## Mus musculus Hid1 (Protein HID1) [Q8R1F6]

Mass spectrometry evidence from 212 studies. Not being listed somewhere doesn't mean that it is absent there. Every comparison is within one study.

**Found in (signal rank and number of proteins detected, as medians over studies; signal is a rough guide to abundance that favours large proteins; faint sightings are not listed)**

- distal colon: no. 600 of 6000 (1 study)
- proximal colon: no. 720 of 5900 (1 study)
- Paneth cells (Mus musculus with Salmonella enterica): no. 690 of 4600 (1 study)
- Paneth cells: no. 700 of 4600 (1 study)
- pancreas: no. 940 of 7400 (2 studies, 880 to 990)
- large intestine: no. 940 of 7300 (1 study)
- pancreatic islets: no. 890 of 5700 (6 studies, 430 to 1200)
- lacrimal gland: no. 490 of 1500 (1 study)
- colon epithelium (Mus musculus with Citrobacter rodentium): no. 1100 of 6300 (1 study)
- submandibular gland: no. 870 of 3900 (1 study)
- sublingual gland: no. 920 of 3900 (1 study)
- colon enterocytes: no. 610 of 1500 (1 study)
- pancreatic cancer organoids: no. 1200 of 5100 (1 study)
- MIN6 cells: no. 1300 of 5600 (2 studies, 1100 to 1400)
- colon epithelial cells: no. 1500 of 5800 (4 studies, 1000 to 2000)
- gastric epithelial cells: no. 1300 of 4400 (1 study)
- intestinal epithelial cells: no. 1800 of 7300 (1 study)
- mini-oocytes: no. 1700 of 6000 (1 study)
- MII oocytes: no. 1600 of 5200 (2 studies)
- stomach: no. 2000 of 7700 (3 studies, 1300 to 3000)
- cortex: no. 1900 of 6700 (1 study)
- late 1-cell embryo: no. 1700 of 5200 (2 studies, 1600 to 1700)
- alveolar type 2 cells: no. 1400 of 3700 (1 study)
- late 2-cell embryo: no. 1700 of 5200 (2 studies, 1600 to 1700)
- colon: no. 1400 of 3700 (10 studies, middle half 1200 to 1800)
- ileum: no. 1900 of 6100 (1 study)
- NSC-34 cells: no. 1900 of 6300 (1 study)
- midbrain: no. 1800 of 5100 (1 study)
- full-grown oocytes: no. 1600 of 3800 (2 studies, 1200 to 1900)
- hypothalamus: no. 2000 of 6200 (6 studies, 1100 to 4300)
- dorsal root ganglion: no. 2300 of 7900 (3 studies, 2200 to 2700)
- prostate: no. 1500 of 3100 (2 studies, 1400 to 1500)
- colon absorptive progenitor cells: no. 1100 of 1600 (1 study)
- Neuro-2a cells: no. 2400 of 6900 (3 studies, 1700 to 2800)
- EpH4 cells: no. 1200 of 1800 (1 study)
- nucleus accumbens: no. 2100 of 5400 (1 study)
- lung fibroblasts: no. 2500 of 7100 (1 study)
- oocytes: no. 1900 of 3700 (3 studies, 1800 to 2300)
- brain endothelial cells: no. 2700 of 7200 (1 study)
- bEnd.3 cells: no. 2300 of 5300 (2 studies)
- thalamus: no. 3000 of 8800 (1 study)
- colon (Mus musculus with Citrobacter rodentium): no. 2200 of 4700 (1 study)
- corpus callosum: no. 2400 of 5100 (2 studies)
- hippocampus: no. 2400 of 5000 (26 studies, middle half 2200 to 3300)
- intestine: no. 3100 of 8000 (1 study)
- sciatic nerve: no. 2900 of 6700 (4 studies, 1800 to 3200)
- prefrontal cortex: no. 2700 of 5600 (4 studies, 2500 to 2900)
- cerebral cortex: no. 2900 of 6500 (10 studies, middle half 2100 to 3500)
- liver endothelial cells: no. 2300 of 4100 (1 study)
- brain: no. 2900 of 6000 (29 studies, middle half 2100 to 3100)
- frontal cortex: no. 2800 of 5400 (2 studies, 2600 to 2900)
- hippocampal neurons: no. 3300 of 7300 (2 studies, 3100 to 3500)
- naive CD4+ T cells: no. 2600 of 4500 (1 study)
- lung tumor: no. 2600 of 4400 (1 study)
- primary myoblasts: no. 3000 of 6000 (1 study)
- retina: no. 3300 of 7300 (3 studies, 3200 to 4800)
- primary neurons: no. 3800 of 9200 (1 study)
- forebrain excitatory neurons: no. 2700 of 4700 (1 study)
- cortical neurons (Mus musculus with West Nile virus): no. 2800 of 4800 (1 study)
- small intestine: no. 3100 of 6000 (2 studies, 1600 to 4600)
- liver sinusoidal endothelial cells: no. 3200 of 6500 (1 study)
- cortical neurons: no. 3200 of 6000 (5 studies, 1400 to 4200)
- striatum: no. 3100 of 5700 (7 studies, 1800 to 3300)
- lung adenocarcinoma cells: no. 3100 of 5500 (1 study)
- intestinal crypts: no. 2700 of 4100 (1 study)
- pancreatic cancer cells: no. 3600 of 7100 (1 study)
- C2C12 cells: no. 3400 of 6100 (2 studies, 2600 to 4100)
- cerebellum: no. 3600 of 6600 (5 studies, 3000 to 4200)
- CD8 T cells: no. 3700 of 6700 (5 studies, 3100 to 5200)
- embryonic cerebral cortex: no. 3500 of 6200 (2 studies, 3400 to 3700)
- spinal cord stem cell cultures: no. 4000 of 7700 (1 study)
- mIMCD3 cells: no. 3400 of 5400 (1 study)
- forebrain: no. 4000 of 7600 (1 study)
- cultured hippocampal neurons: no. 3100 of 4400 (1 study)
- cytotoxic T cells: no. 3800 of 6600 (1 study)
- pancreatic epithelial cells: no. 3400 of 5400 (1 study)
- intestinal organoids: no. 3400 of 5300 (2 studies, 3200 to 3700)
- embryonic fibroblasts: no. 4300 of 7700 (3 studies, 3800 to 5200)
- activated splenocytes: no. 3500 of 5000 (1 study)
- Hepa 1-6 cells: no. 4500 of 7800 (1 study)
- cortical astrocytes: no. 4200 of 6500 (1 study)
- glomeruli: no. 5300 of 9700 (1 study)
- CD4+ T cells: no. 4600 of 7200 (2 studies, 4300 to 4900)
- bone marrow: no. 4800 of 7600 (2 studies, 4300 to 5200)
- lung: no. 5100 of 8500 (4 studies, 2400 to 5200)
- muscle stem cells: no. 4600 of 6900 (1 study)
- liver: no. 5900 of 11000 (1 study)
- kidney: no. 6100 of 11000 (1 study)
- embryo head: no. 5200 of 7400 (1 study)
- hepatoma cells: no. 5900 of 8600 (1 study)

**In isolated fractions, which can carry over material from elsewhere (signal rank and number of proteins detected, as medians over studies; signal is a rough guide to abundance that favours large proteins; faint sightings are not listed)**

- cerebral cortex, cytosol: no. 2300 of 8200 (1 study)

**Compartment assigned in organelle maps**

- cytoplasm: liver

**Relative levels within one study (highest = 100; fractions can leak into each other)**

- MII oocytes 100, 4-cell embryo 98, late 1-cell embryo 92, late 2-cell embryo 88, down to blastocyst 13
- brain 100, liver 26, kidney 24
- large intestine 100, stomach 70, small intestine 62, brain 47, down to subcutaneous white adipose tissue 18
- dorsal root ganglion 100, sciatic nerve 61, dorsal spinal cord 50
- fractions of neural stem cells: cytosol 100, whole 78, nucleus 27

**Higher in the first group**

- Compound 27 Elovl1 inhibitor (7 days) vs vehicle, in membrane fraction of bone marrow cells from INR leukemic mice co-cultured with bone marrow endothelial cells: 1.7× (n=3)
- 24 h starvation vs untreated, in cultured Kras-driven mouse cancer cells (PMXS vector control line): 1.3× (n=3)
- CCDC134 knockout vs control sgRen, in Hoxb8-immortalized myeloid progenitors from C57BL/6 mice differentiated into macrophages in culture: 2.1× (n=4)
- Slc33a1 knockout with empty vector vs Slc33a1 cDNA add-back, in Slc33a1 knockout KPK mouse lung cancer cells: 1.3× (n=3)
- CCl4 vs olive oil control, in liver of male C57BL/6 mice: 2.3× (n=3)
- hepatocyte Tsc1 knockout vs wild type, in livers of adult female mice after 24 h fasting: 1.3× (n=4)
- hepatocyte Tsc1 knockout with RagA GTP vs wild type, in livers of adult female mice after 24 h fasting: 1.9× (n=4)
- Ndufs4 knockout vs non-targeting control, in allograft tumors of mouse melanoma cells grown in C57BL/6 mice: 1.7× (n=4)
- postnatal day 5 vs day 2, in oocytes isolated from mouse ovaries: 4.9× (n=6)
- beta-cell Atg7 knockout vs littermate control, in islets of Langerhans from young adult mice: 1.6× (n=3)
- Pkp2 conditional knockout vs control, in right ventricle of mice: 1.7× (n=5)

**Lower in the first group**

- trametinib plus nintedanib (3 days) vs untreated, in secreted proteins in concentrated culture supernatant of mouse 9091 pancreatic cancer cells: 1.8× (n=3)
- trametinib plus nintedanib (7 days) vs untreated, in secreted proteins in concentrated culture supernatant of mouse 9091 pancreatic cancer cells: 1.7× (n=3)
- blastocyst vs full-grown oocyte, in blastocysts from C57BL/6J female x PWK/PhJ male mice, cultured in vitro from 8-cell embryos vs full-grown oocytes of C57BL/6J female mice: quantified only in Full-grown oocyte (n=2)
- Zbed6 knockout vs wild type, in C2C12 mouse myoblast cells: 1.8×
- CD3/CD28 stimulation for 48 h vs not stimulated, Foxk1 knockout, in CD8+ T cells from wild-type mice: 3.9× (n=4)
- DSS colitis day 10 vs healthy, in decellularized extracellular matrix of colon from mice: 6.6× (n=5)
- epithelial Dhps deletion vs floxed control, both infected with Citrobacter rodentium, in isolated colonic epithelial cells of mice: 1.9× (n=3)
- wild-type C. rodentium-attached cells (6 dpi) vs uninfected, in EpCAM+ colonic epithelial cells sorted from distal colon of C57BL/6 mice: 1.4× (n=3)
- CRM12 C. rodentium-attached cells (6 dpi) vs uninfected, in EpCAM+ colonic epithelial cells sorted from distal colon of C57BL/6 mice: 1.5× (n=3)
- wild-type Citrobacter rodentium infection vs uninfected, in intestinal epithelial cells isolated from the colon of mice: 1.6× (n=2)
- differentiated enterocyte-like state (Wnt inhibition with IWP-2) vs crypt-like state (Wnt stimulation with CHIR99021), in mini-gut organoids grown from mouse Lgr5+ intestinal stem cells in Matrigel: 1.8× (n=3)
- differentiated (Wnt inhibition, IWP-2) vs crypt-like (Wnt stimulation, CHIR99021), in mini-gut organoids grown in Matrigel from mouse Lgr5+ intestinal stem cells: 1.8× (n=3)
- NPLC0393 vs no NPLC0393, both with CCl4, in liver of male C57BL/6 mice: 2× (n=3)
- 32 °C vs 37 °C, both in 350 mOsm/l medium, in quiescent primary lung fibroblasts from mice, grown to confluence in culture: 1.4× (n=2)
- low arginine vs normal arginine medium, both with GCN2iB, in mouse MBEC4 brain microvascular endothelial cells: 1.5× (n=3)

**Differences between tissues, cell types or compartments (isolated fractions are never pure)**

- dorsal spinal cord vs dorsal root ganglia, in Mus musculus: 2× lower (n=6)
- kidney vs brain, in Mus musculus: 4.2× lower (n=2)
- liver vs brain, in Mus musculus: 3.9× lower (n=2)
- nucleus vs whole cell input, in mouse neural stem cells: 2.8× lower (n=4)
- nucleus vs cytosol, in mouse neural stem cells: 3.7× lower (n=4)

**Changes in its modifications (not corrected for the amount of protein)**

- S593 phosphorylation (Q8R1F6): 450 mOsm/l medium vs 350 mOsm/l control, both at 37 °C, in quiescent primary lung fibroblasts from mice, grown to confluence in culture: 1.5× lower (n=2)
- S593 phosphorylation (Q8R1F6): 32 °C vs 37 °C, both in 350 mOsm/l medium, in quiescent primary lung fibroblasts from mice, grown to confluence in culture: 1.8× lower (n=2)
- S616 phosphorylation (Q8R1F6): HBSS starvation (1 h) vs fed DMEM, in ULK1-re-expressing cells, in ULK1/ULK2 double knockout mouse embryonic fibroblasts: 3.2× higher (n=5)
- S616 phosphorylation (Q8R1F6): human ULK1 re-expression vs vector control, both starved in HBSS, in ULK1/ULK2 double knockout mouse embryonic fibroblasts: 14× higher (n=5)